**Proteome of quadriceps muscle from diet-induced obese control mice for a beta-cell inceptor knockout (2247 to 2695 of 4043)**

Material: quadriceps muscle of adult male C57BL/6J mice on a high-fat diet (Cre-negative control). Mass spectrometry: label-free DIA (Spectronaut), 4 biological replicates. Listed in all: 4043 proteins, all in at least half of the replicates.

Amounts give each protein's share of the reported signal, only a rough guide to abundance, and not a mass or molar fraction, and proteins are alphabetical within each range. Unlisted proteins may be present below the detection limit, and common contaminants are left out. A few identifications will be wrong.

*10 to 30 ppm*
gene name,description
2900026A02Rik,"Isoform of Q8BRV5, Tankyrase_bdg_C domain-containing protein"
Abca6,ATP-binding cassette sub-family A member 6
Abcf1,ATP-binding cassette sub-family F member 1
Abcg2,Broad substrate specificity ATP-binding cassette transporter ABCG2
Abhd14b,"Isoform of Q8VCR7, AB hydrolase-1 domain-containing protein"
Abhd6,Monoacylglycerol lipase ABHD6
Acsl4,Long-chain-fatty-acid--CoA ligase 4
Acss3,"Acyl-CoA synthetase short-chain family member 3, mitochondrial"
Actl6a,Actin-like protein 6A
Add1,"Isoform of Q9QYC0, Aldolase_II domain-containing protein"
Adhfe1,"Hydroxyacid-oxoacid transhydrogenase, mitochondrial"
Adi1,Acireductone dioxygenase
Adpgk,ADP-dependent glucokinase
Agmo,Alkylglycerol monooxygenase
Aifm2,Ferroptosis suppressor protein 1
Ak5,Adenylate kinase isoenzyme 5
Akt1s1,Proline-rich AKT1 substrate 1
Aldh1l1,Cytosolic 10-formyltetrahydrofolate dehydrogenase
Alyref,THO complex subunit 4
Amfr,E3 ubiquitin-protein ligase AMFR
Angel2,Protein angel homolog 2
Ankrd23,Ankyrin repeat domain-containing protein 23
Ap1b1,AP-1 complex subunit beta-1
Ap1g1,AP-1 complex subunit gamma-1
Ap3d1,AP-3 complex subunit delta-1
Aplp2,"Isoform of Q06335, Amyloid-like protein 2"
Aqp4,Aquaporin-4
Arcn1,Coatomer subunit delta
Arhgap1,Rho GTPase-activating protein 1
Arhgef1,Rho guanine nucleotide exchange factor 1
Arhgef10l,Rho guanine nucleotide exchange factor 10-like protein
Arih2,E3 ubiquitin-protein ligase ARIH2
Asb2,Ankyrin repeat and SOCS box protein 2
Aspa,Aspartoacylase
Atg3,Ubiquitin-like-conjugating enzyme ATG3
Atg7,Ubiquitin-like modifier-activating enzyme ATG7
Atl3,Atlastin-3
Atp13a1,Endoplasmic reticulum transmembrane helix translocase
Atp6v0a1,V-type proton ATPase 116 kDa subunit a 1
Atp6v1b2,"V-type proton ATPase subunit B, brain isoform"
Atp6v1c1,V-type proton ATPase subunit C 1
Atp8a1,Phospholipid-transporting ATPase IA
Atpaf1,ATP synthase mitochondrial F1 complex assembly factor 1
Aup1,Lipid droplet-regulating VLDL assembly factor AUP1
Azgp1,Zinc-alpha-2-glycoprotein
Babam2,BRISC and BRCA1-A complex member 2
Baz1b,Tyrosine-protein kinase BAZ1B
Bcam,Basal cell adhesion molecule
Birc6,Dual E2 ubiquitin-conjugating enzyme/E3 ubiquitin-protein ligase BIRC6
Bzw1,eIF5-mimic protein 2
Cacybp,Calcyclin-binding protein
Cad,Multifunctional protein CAD
Caprin1,Caprin-1
Carns1,Carnosine synthase 1
Ccar1,Cell division cycle and apoptosis regulator protein 1
Ccdc124,Coiled-coil domain-containing protein 124
Ccdc22,Coiled-coil domain-containing protein 22
Ccdc51,Mitochondrial potassium channel
Ccz1,Vacuolar fusion protein CCZ1 homolog
Cd38,ADP-ribosyl cyclase/cyclic ADP-ribose hydrolase 1
Cd55,"Isoform of Q61475, Complement decay-accelerating factor, GPI-anchored"
Cd81,CD81 antigen
Cdc37,Hsp90 co-chaperone Cdc37
Cdk17,Cyclin-dependent kinase 17
Ces2c,Acylcarnitine hydrolase
Ces3b,Carboxylesterase 3B
Cfi,Complement factor I
Chid1,Chitinase domain-containing protein 1
Chm,"Isoform of Q9QXG2, Rab proteins geranylgeranyltransferase component A"
Chordc1,Cysteine and histidine-rich domain-containing protein 1
Ciao1,Probable cytosolic iron-sulfur protein assembly protein CIAO1
Cisd2,CDGSH iron-sulfur domain-containing protein 2
Clasp1,"Isoform of Q80TV8, CLIP-associating protein 1"
Clasp2,CLIP-associating protein 2
Clint1,"Isoform of Q99KN9, Clathrin interactor 1"
Cmc1,COX assembly mitochondrial protein homolog
Cmc2,COX assembly mitochondrial protein 2 homolog
Cnn1,Calponin-1
Col5a1,Collagen alpha-1(V) chain
Comt,Catechol O-methyltransferase
Cops4,COP9 signalosome complex subunit 4
Cops5,COP9 signalosome complex subunit 5
Cops8,COP9 signalosome complex subunit 8
Coro1a,Coronin-1A
Cpeb3,Cytoplasmic polyadenylation element-binding protein 3
Cpn2,Carboxypeptidase N subunit 2
Cpne1,Copine-1
Cpt1a,"Carnitine O-palmitoyltransferase 1, liver isoform"
Crbn,Protein cereblon
Creg1,"Isoform of O88668, Protein CREG1"
Crym,Ketimine reductase mu-crystallin
Csnk1g2,Casein kinase I isoform gamma-2
Cspg4,Chondroitin sulfate proteoglycan 4
Ctcf,Transcriptional repressor CTCF
Ctnna1,Catenin alpha-1
Ctnnbl1,Beta-catenin-like protein 1
Cuta,Protein CutA
Cyp2e1,Cytochrome P450 2E1
Dars2,"Aspartate--tRNA ligase, mitochondrial"
Dcaf1,DDB1- and CUL4-associated factor 1
Dcaf5,DDB1- and CUL4-associated factor 5
Dctn3,Dynactin subunit 3
Dctn4,Dynactin subunit 4
Ddah2,Putative hydrolase DDAH2
Ddt,D-dopachrome decarboxylase
Dguok,"Deoxyguanosine kinase, mitochondrial"
Dkc1,H/ACA ribonucleoprotein complex subunit DKC1
Dnajb2,DnaJ homolog subfamily B member 2
Dnajb9,DnaJ homolog subfamily B member 9
Dnajc16,DnaJ homolog subfamily C member 16
Dnajc7,DnaJ homolog subfamily C member 7
Dnm2,Dynamin-2
Dpm1,Dolichol-phosphate mannosyltransferase subunit 1
Dst,"Isoform of Q91ZU6, Dystonin"
Dtd1,D-aminoacyl-tRNA deacylase 1
Dynlt3,Dynein light chain Tctex-type 3
Ece1,Endothelin-converting enzyme 1
Echdc1,Ethylmalonyl-CoA decarboxylase
Eef2k,Eukaryotic elongation factor 2 kinase
Eepd1,Endonuclease/exonuclease/phosphatase family domain-containing protein 1
Efemp1,EGF-containing fibulin-like extracellular matrix protein 1
Eif2b3,NTP_transferase domain-containing protein
Eif2d,Eukaryotic translation initiation factor 2D
Eif3d,Eukaryotic translation initiation factor 3 subunit D
Eif4a1,Eukaryotic initiation factor 4A-I
Eif5,Eukaryotic translation initiation factor 5
Eif5b,Eukaryotic translation initiation factor 5B
Eipr1,EARP and GARP complex-interacting protein 1
Emc2,ER membrane protein complex subunit 2
Enpep,Glutamyl aminopeptidase
Eps15l1,Epidermal growth factor receptor substrate 15-like 1
Exoc2,Exocyst complex component 2
Exoc7,Exocyst complex component 7
F13a1,Coagulation factor XIII A chain
Faah,Fatty-acid amide hydrolase 1
Fam210a,Protein FAM210A
Fam3c,Protein FAM3C
Fam50a,Protein FAM50A
Fcsk,L-fucose kinase
Fkbp4,Peptidyl-prolyl cis-trans isomerase FKBP4
Flnb,Filamin-B
Fmc1,Protein FMC1 homolog
Fmo5,Flavin-containing monooxygenase 5
Focad,Focadhesin
Fscn1,Fascin
Fto,Alpha-ketoglutarate-dependent dioxygenase FTO
G3bp2,Ras GTPase-activating protein-binding protein 2
Gaa,Lysosomal alpha-glucosidase
Galk2,N-acetylgalactosamine kinase
Gatb,"Glutamyl-tRNA(Gln) amidotransferase subunit B, mitochondrial"
Gatc,"Glutamyl-tRNA(Gln) amidotransferase subunit C, mitochondrial"
Gda,Guanine deaminase
Gemin5,Gem-associated protein 5
Get4,Golgi to ER traffic protein 4 homolog
Gga3,ADP-ribosylation factor-binding protein GGA3
Git1,ARF GTPase-activating protein GIT1
Glrx,Glutaredoxin-1
Gmpr2,GMP reductase 2
Gnai2,Guanine nucleotide-binding protein G(i) subunit alpha-2
Gnaq,Guanine nucleotide-binding protein G(q) subunit alpha
Gnmt,Glycine N-methyltransferase
Gns,N-acetylglucosamine-6-sulfatase
Gorasp2,Golgi reassembly-stacking protein 2
Gosr2,Golgi SNAP receptor complex member 2
Gpat3,Glycerol-3-phosphate acyltransferase 3
Grb14,Growth factor receptor-bound protein 14
Grpel1,"GrpE protein homolog 1, mitochondrial"
Grsf1,G-rich sequence factor 1
Gsk3b,"Isoform of Q9WV60, Glycogen synthase kinase-3 beta"
Gtf2i,General transcription factor II-I
Haghl,Hydroxyacylglutathione hydrolase-like protein
Hars1,"Histidine--tRNA ligase, cytoplasmic"
Hddc2,5'-deoxynucleotidase HDDC2
Hdhd5,Haloacid dehalogenase-like hydrolase domain-containing 5
Herc4,Probable E3 ubiquitin-protein ligase HERC4
Hexb,Beta-hexosaminidase subunit beta
Hip1,Huntingtin-interacting protein 1
Hmgcl,"Hydroxymethylglutaryl-CoA lyase, mitochondrial"
Hnrnpa0,Heterogeneous nuclear ribonucleoprotein A0
Hnrnpdl,Heterogeneous nuclear ribonucleoprotein D-like
Hnrnpf,Heterogeneous nuclear ribonucleoprotein F
Hpd,4-hydroxyphenylpyruvate dioxygenase
Hsd11b1,11-beta-hydroxysteroid dehydrogenase 1
Hsdl1,Inactive hydroxysteroid dehydrogenase-like protein 1
Htra2,"Serine protease HTRA2, mitochondrial"
Iap,IgE-binding protein
Ifi211,Interferon-activable protein 211
Igfbp5,Insulin-like growth factor-binding protein 5
Irgm2,Immunity-related GTPase family M protein 2
Iscu,Iron-sulfur cluster assembly enzyme ISCU
Itga1,Integrin alpha-1
Itsn1,"Isoform of Q9Z0R4, Intersectin-1"
Kidins220,"Isoform of E9Q9B7, ANK_REP_REGION domain-containing protein"
Kifbp,KIF-binding protein
Kng1,Kininogen-1
Lama5,Laminin subunit alpha-5
Lcat,Phosphatidylcholine-sterol acyltransferase
Lemd2,LEM domain-containing protein 2
Lgals3,Galectin-3
Lhpp,Phospholysine phosphohistidine inorganic pyrophosphate phosphatase
Lipt2,"Octanoyl-[acyl-carrier-protein]:protein N-octanoyltransferase LIPT2, mitochondrial"
Lpgat1,Acyl-CoA:lysophosphatidylglycerol acyltransferase 1
Lrig1,Leucine-rich repeats and immunoglobulin-like domains protein 1
Lrp1,Prolow-density lipoprotein receptor-related protein 1
Lrpap1,Alpha-2-macroglobulin receptor-associated protein
Lrrc14b,Leucine-rich repeat-containing protein 14B
Lzic,Protein LZIC
Macroh2a2,Core histone macro-H2A.2
Magoh/Magohb,Protein mago nashi homolog
Maoa,Amine oxidase [flavin-containing] A
Map1s,Microtubule-associated protein 1S
Mapkapk3,MAP kinase-activated protein kinase 3
Mars2,"Methionine--tRNA ligase, mitochondrial"
Matk,Megakaryocyte-associated tyrosine-protein kinase
Mboat7,Membrane-bound acylglycerophosphatidylinositol O-acyltransferase MBOAT7
Mfap2,Microfibrillar-associated protein 2
Mfge8,Lactadherin
Mfn2,Mitofusin-2
Mia3,Transport and Golgi organization protein 1 homolog
Minpp1,Multiple inositol polyphosphate phosphatase 1
Mob1b,MOB kinase activator 1B
Mon2,Protein MON2 homolog
Mospd2,Motile sperm domain-containing protein 2
Mrpl1,Large ribosomal subunit protein uL1m
Mrpl17,Large ribosomal subunit protein bL17m
Mrps12,Small ribosomal subunit protein uS12m
Mrps22,Small ribosomal subunit protein mS22
Mtap,S-methyl-5'-thioadenosine phosphorylase
Mtdh,Protein LYRIC
Mtfr1l,Mitochondrial fission regulator 1-like
Mtmr9,Myotubularin-related protein 9
Mvk,Mevalonate kinase
Myl4,Myosin light chain 4
Myl6b,Myosin light chain 6B
Mylk,"Myosin light chain kinase, smooth muscle"
Myo1d,Unconventional myosin-Id
Myoc,Myocilin
N4bp1,NEDD4-binding protein 1
Naa20,N-alpha-acetyltransferase 20
Nagk,N-acetyl-D-glucosamine kinase
Ndc1,Nucleoporin NDC1
Ndufaf2,NADH dehydrogenase [ubiquinone] 1 alpha subcomplex assembly factor 2
Ndufaf3,NADH dehydrogenase [ubiquinone] 1 alpha subcomplex assembly factor 3
Ndufaf6,"NADH dehydrogenase (ubiquinone) complex I, assembly factor 6"
Nelfb,Negative elongation factor B
Ngly1,Peptide-N(4)-(N-acetyl-beta-glucosaminyl)asparagine amidase
Nherf2,Na(+)/H(+) exchange regulatory cofactor NHE-RF2
Nhlrc2,NHL repeat-containing protein 2
Nif3l1,NIF3-like protein 1
Nisch,Nischarin
Nkiras2,NF-kappa-B inhibitor-interacting Ras-like protein 2
Nme3,Nucleoside diphosphate kinase 3
Nop56,Nucleolar protein 56
Nsdhl,"Sterol-4-alpha-carboxylate 3-dehydrogenase, decarboxylating"
Nt5dc3,5'-nucleotidase domain-containing protein 3
Nubpl,Iron-sulfur cluster transfer protein NUBPL
Nudcd1,NudC domain-containing protein 1
Nudt2,Bis(5'-nucleosyl)-tetraphosphatase [asymmetrical]
Nudt4,Diphosphoinositol polyphosphate phosphohydrolase 2
Nudt8,Mitochondrial coenzyme A diphosphatase NUDT8
Nup205,Nucleoporin 205
Optn,Optineurin
Osbpl1a,Oxysterol-binding protein-related protein 1
Pacs1,Phosphofurin acidic cluster sorting protein 1
Pak2,Serine/threonine-protein kinase PAK 2
Pakap,"Isoform of O54931, AKAP2_C domain-containing protein"
Paox,Peroxisomal N(1)-acetyl-spermine/spermidine oxidase
Parp1,"Isoform of P11103, Poly"
Parva,Alpha-parvin
Pcnp,PEST proteolytic signal-containing nuclear protein
Pdap1,28 kDa heat- and acid-stable phosphoprotein
Pde6d,"Retinal rod rhodopsin-sensitive cGMP 3',5'-cyclic phosphodiesterase subunit delta"
Pdlim1,PDZ and LIM domain protein 1
Pelo,Protein pelota homolog
Pex19,Peroxisomal biogenesis factor 19
Pex7,Peroxisomal targeting signal 2 receptor
Pf4,Platelet factor 4
Pfdn6,Prefoldin subunit 6
Phlda3,Pleckstrin homology-like domain family A member 3
Phyhip,Phytanoyl-CoA hydroxylase-interacting protein
Picalm,Phosphatidylinositol-binding clathrin assembly protein
Pik3r1,Phosphatidylinositol 3-kinase regulatory subunit alpha
Pip4k2a,Phosphatidylinositol 5-phosphate 4-kinase type-2 alpha
Pip5k1c,Phosphatidylinositol 4-phosphate 5-kinase type-1 gamma
Pklr,"Isoform of P53657, Pyruvate kinase"
Plaa,Phospholipase A-2-activating protein
Plaat3,Phospholipase A and acyltransferase 3
Plcb4,"1-phosphatidylinositol 4,5-bisphosphate phosphodiesterase"
Plekhg3,Pleckstrin homology domain-containing family G member 3
Plgrkt,Plasminogen receptor (KT)
Plod1,"Procollagen-lysine,2-oxoglutarate 5-dioxygenase 1"
Pml,Protein PML
Pnkp,Bifunctional polynucleotide phosphatase/kinase
Pnpla7,Patatin-like phospholipase domain-containing protein 7
Poldip2,Polymerase delta-interacting protein 2
Polr2m,DNA-directed RNA polymerase II subunit GRINL1A
Ppid,Peptidyl-prolyl cis-trans isomerase D
Ppm1b,Protein phosphatase 1B
Ppm1l,Protein phosphatase 1L
Ppp1r12a,Protein phosphatase 1 regulatory subunit 12A
Ppp2r3a,"Isoform of B2RXC8, Protein phosphatase 2, regulatory subunit B'', alpha"
Ppp3cc,Serine/threonine-protein phosphatase 2B catalytic subunit gamma isoform
Ppp6r3,Serine/threonine-protein phosphatase 6 regulatory subunit 3
Ppt1,Palmitoyl-protein thioesterase 1
Prkaa1,5'-AMP-activated protein kinase catalytic subunit alpha-1
Prmt5,Protein arginine N-methyltransferase 5
Prmt7,Protein arginine N-methyltransferase 7
Prpf19,Pre-mRNA-processing factor 19
Prune1,Exopolyphosphatase PRUNE1
Psmd12,26S proteasome non-ATPase regulatory subunit 12
Psmd6,26S proteasome non-ATPase regulatory subunit 6
Psme3,Proteasome activator complex subunit 3
Ptcd3,Small ribosomal subunit protein mS39
Puf60,Poly(U)-binding-splicing factor PUF60
Qsox1,Sulfhydryl oxidase 1
Rab12,Ras-related protein Rab-12
Rab13,Ras-related protein Rab-13
Rab3gap1,Rab3 GTPase-activating protein catalytic subunit
Rabggta,Geranylgeranyl transferase type-2 subunit alpha
Ranbp2,E3 SUMO-protein ligase RanBP2
Rap1gds1,Rap1 GTPase-GDP dissociation stimulator 1
Rars2,"Probable arginine--tRNA ligase, mitochondrial"
Rbm14,RNA-binding protein 14
Rcan1,Calcipressin-1
Rdh11,Retinol dehydrogenase 11
Rela,Transcription factor p65
Rnf40,"Isoform of Q3U319, E3 ubiquitin protein ligase"
Rnmt,mRNA cap guanine-N(7) methyltransferase
Rock2,"Isoform of P70336, Rho-associated protein kinase"
Rpl3,Large ribosomal subunit protein uL3
Rprd1b,Regulation of nuclear pre-mRNA domain-containing protein 1B
Rps10,Small ribosomal subunit protein eS10
Rps28,Small ribosomal subunit protein eS28
Rps6kb1,Ribosomal protein S6 kinase beta-1
Rras,Ras-related protein R-Ras
Ruvbl2,RuvB-like 2
S100a1,"Isoform of P56565, Protein S100"
Sbds,Ribosome maturation protein SBDS
Sbf1,Myotubularin-related protein 5
Scn2a,Sodium channel protein type 2 subunit alpha
Sco1,"Protein SCO1 homolog, mitochondrial"
Sdhaf4,"Succinate dehydrogenase assembly factor 4, mitochondrial"
Sec13,Protein SEC13 homolog
Sec14l2,SEC14-like protein 2
Sec23b,Protein transport protein Sec23B
Sec31b,Protein transport protein Sec31B
Sec63,Translocation protein SEC63 homolog
Selenop,Selenoprotein P
Senp8,Sentrin-specific protease 8
Sephs2,"Selenide, water dikinase 2"
Serac1,Protein SERAC1
Serpinf2,Alpha-2-antiplasmin
Sf3a2,"Isoform of Q62203, Splicing factor 3A subunit 2"
Sfxn3,Sideroflexin-3
Sh3glb2,Endophilin-B2
Shmt2,"Serine hydroxymethyltransferase, mitochondrial"
Skt,Sickle tail protein
Slc25a1,"Tricarboxylate transport protein, mitochondrial"
Slc25a13,"Electrogenic aspartate/glutamate antiporter SLC25A13, mitochondrial"
Slc25a46,Mitochondrial outer membrane protein SLC25A46
Slc8a1,"Isoform of P70414, Na(+)/Ca(2+)-exchange protein 1"
Smc1a,Structural maintenance of chromosomes protein 1A
Smpdl3a,Cyclic GMP-AMP phosphodiesterase SMPDL3A
Snap29,Synaptosomal-associated protein 29
Snrnp200,U5 small nuclear ribonucleoprotein 200 kDa helicase
Snrpa1,U2 small nuclear ribonucleoprotein A'
Snu13,NHP2-like protein 1
Snx1,"Isoform of Q9WV80, Sorting nexin-1"
Snx9,Sorting nexin-9
Sos1,Son of sevenless homolog 1
Srp9,Signal recognition particle 9 kDa protein
Srprb,Signal recognition particle receptor subunit beta
Srrm2,Serine/arginine repetitive matrix protein 2
Ston2,Stonin-2
Stt3a,Dolichyl-diphosphooligosaccharide--protein glycosyltransferase subunit STT3A
Stub1,E3 ubiquitin-protein ligase CHIP
Stxbp1,Syntaxin-binding protein 1
Stxbp3,Syntaxin-binding protein 3
Sun1,SUN domain-containing protein 1
Supt5h,Transcription elongation factor SPT5
Supv3l1,"ATP-dependent RNA helicase SUPV3L1, mitochondrial"
Swap70,Switch-associated protein 70
Syne2,Nesprin-2
Tamm41,"Phosphatidate cytidylyltransferase, mitochondrial"
Tardbp,"Isoform of Q921F2, TAR DNA-binding protein 43"
Tbc1d24,TBC1 domain family member 24
Tcea1,Transcription elongation factor A protein 1
Tcp1,T-complex protein 1 subunit alpha
Tex2,Testis-expressed protein 2
Thnsl1,Threonine synthase-like 1
Thnsl2,Threonine synthase-like 2
Tial1,"Isoform of P70318, Nucleolysin TIAR"
Timm13,Mitochondrial import inner membrane translocase subunit Tim13
Tinagl1,Tubulointerstitial nephritis antigen-like
Tiprl,TIP41-like protein
Tmlhe,"Trimethyllysine dioxygenase, mitochondrial"
Tmod3,Tropomodulin-3
Tmx2,Thioredoxin-related transmembrane protein 2
Tmx3,Protein disulfide-isomerase TMX3
Tnc,Tenascin
Tnni1,"Troponin I, slow skeletal muscle"
Tnpo1,"Isoform of Q8BFY9, Importin N-terminal domain-containing protein"
Tomm40,Mitochondrial import receptor subunit TOM40 homolog
Tpd52,"Isoform of Q62393, Tumor protein D52"
Tpd52l2,"Isoform of Q9CYZ2, Tumor protein D54"
Tppp3,Tubulin polymerization-promoting protein family member 3
Trappc10,Trafficking protein particle complex subunit 10
Trappc11,Trafficking protein particle complex subunit 11
Trappc5,Trafficking protein particle complex subunit 5
Trappc8,Trafficking protein particle complex 8
Trim28,Transcription intermediary factor 1-beta
Trmt10c,tRNA methyltransferase 10 homolog C
Tsc22d1,TSC22 domain family protein 1
Tubb3,Tubulin beta-3 chain
Tubg1,Tubulin gamma-1 chain
Tubgcp2,Gamma-tubulin complex component 2
Twf1,Twinfilin-1
Txndc9,Thioredoxin domain-containing protein 9
U2af2,Splicing factor U2AF 65 kDa subunit
Uap1,UDP-N-acetylhexosamine pyrophosphorylase
Uap1l1,UDP-N-acetylhexosamine pyrophosphorylase-like protein 1
Uba3,NEDD8-activating enzyme E1 catalytic subunit
Ube3b,Ubiquitin-protein ligase E3B
Ubr2,E3 ubiquitin-protein ligase UBR2
Ubr3,E3 ubiquitin-protein ligase UBR3
Ubtf,Nucleolar transcription factor 1
Uchl5,Ubiquitin carboxyl-terminal hydrolase isozyme L5
Ufsp2,Ufm1-specific protease 2
Ugdh,UDP-glucose 6-dehydrogenase
Uhrf1bp1,Chorein_N domain-containing protein
Uprt,Uracil phosphoribosyltransferase homolog
Usp4,Ubiquitin carboxyl-terminal hydrolase 4
Usp7,"Isoform of Q6A4J8, Ubiquitin carboxyl-terminal hydrolase 7"
Vasp,Vasodilator-stimulated phosphoprotein
Vbp1,Prefoldin subunit 3
Vcan,Versican core protein
Vcpip1,Deubiquitinating protein VCPIP1
Vps13d,"Isoform of B1ART2, UBA domain-containing protein"
Vps28,Vacuolar protein sorting-associated protein 28 homolog
Vps33a,Vacuolar protein sorting-associated protein 33A
Vps51,Vacuolar protein sorting-associated protein 51 homolog
Washc5,WASH complex subunit 5
Wdr26,"Isoform of Q8C6G8, WD repeat-containing protein 26"
Wdr91,WD repeat-containing protein 91
Wipi1,WD repeat domain phosphoinositide-interacting protein 1
Xylb,Xylulose kinase
Ykt6,Synaptobrevin homolog YKT6
Ythdf1,YTH domain-containing family protein 1
Znf207,BUB3-interacting and GLEBS motif-containing protein ZNF207